# ywfO Uncharacterized protein YwfO, Bacillus subtilis

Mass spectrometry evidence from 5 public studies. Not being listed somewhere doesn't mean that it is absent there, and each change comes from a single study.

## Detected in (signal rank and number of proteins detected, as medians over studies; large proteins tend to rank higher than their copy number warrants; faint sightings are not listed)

• pellicle biofilm	rank 1000 of 2500 (1 study)
• spores and germinating cells	rank 990 of 1500 (1 study)
• cultured cells	rank 1100 of 1700 (3 studies, 340 to 1200)